**TG 18:1_18:2_22:2**

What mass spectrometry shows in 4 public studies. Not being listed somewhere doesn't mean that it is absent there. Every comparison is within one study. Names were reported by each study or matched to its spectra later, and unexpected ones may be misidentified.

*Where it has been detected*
• MIA PaCa-2 cells (Homo sapiens)  1 study
• PANC-1 cells (Homo sapiens)  1 study
• brown adipose tissue (Mus musculus)  1 study
• ear skin (Mus musculus)  1 study
• blood plasma (Mus musculus)  1 study
• inguinal adipose tissue (Mus musculus)  1 study
• perigonadal adipose tissue (Mus musculus)  1 study

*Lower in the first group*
• Fads2 knockout vs wild type — ear skin of 8-10 week old male C57BL/6J mice — 2.1x (n=3)